Oryza sativa Novel plant SNARE 11, putative, expressed (LOC_Os03g25390) [Q10KU8]

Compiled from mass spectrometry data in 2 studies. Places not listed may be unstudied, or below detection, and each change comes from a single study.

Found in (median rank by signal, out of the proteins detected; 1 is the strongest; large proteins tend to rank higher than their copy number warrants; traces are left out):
* shoot | no. 1900 of 4300 (1 study)
* shoot (Oryza sativa with Rhizoctonia solani) | no. 2000 of 4300 (1 study)
* leaf | no. 3900 of 6200 (1 study)

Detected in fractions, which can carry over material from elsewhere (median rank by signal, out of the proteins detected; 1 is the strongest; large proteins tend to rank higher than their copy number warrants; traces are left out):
* shoot, extracellular vesicles (Oryza sativa with Rhizoctonia solani) | no. 870 of 3300 (1 study)
* shoot, extracellular vesicles | no. 970 of 3900 (1 study)